## Chlamydomonas reinhardtii CHLRE_02g143667v5 (Plastid lipid-associated protein/fibrillin conserved domain-containing protein)

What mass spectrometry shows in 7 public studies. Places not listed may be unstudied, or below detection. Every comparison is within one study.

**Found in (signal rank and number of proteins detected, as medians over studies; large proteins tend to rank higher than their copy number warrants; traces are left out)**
* cultured cells  rank 1600 of 3400 (7 studies, 950 to 3400)

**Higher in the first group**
* very low CO2 (24 h) vs high CO2, in wild type, in Chlamydomonas reinhardtii CC-4349 cells grown photoautotrophically: 1.8x (n=6)
* very low CO2 (24 h) vs high CO2, in CP12 deletion mutant, in Chlamydomonas reinhardtii CC-4349 cells grown photoautotrophically: 1.7x (n=6)